EXG2, Glucan 1,3-beta-glucosidase 2 in Candida albicans

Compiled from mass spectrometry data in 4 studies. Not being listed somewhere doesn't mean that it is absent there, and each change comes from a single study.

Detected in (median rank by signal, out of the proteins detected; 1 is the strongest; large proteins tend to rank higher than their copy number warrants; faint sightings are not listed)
cultured cells [no. 1700 of 3600 (1 study)]

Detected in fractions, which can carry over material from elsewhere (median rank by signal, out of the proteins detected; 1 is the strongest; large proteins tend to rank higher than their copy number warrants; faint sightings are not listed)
biofilm, extracellular vesicles [no. 110 of 400 (1 study)]

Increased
Candida albicans SC5314 cells; Lee medium vs YNB minimal medium: 3.2x (n=4)
Candida albicans SC5314 cells; Spider medium vs YNB minimal medium: 2x (n=4)

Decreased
Candida albicans cells; gid4 deletion vs wild type, before copper stress: 1.5x (n=3)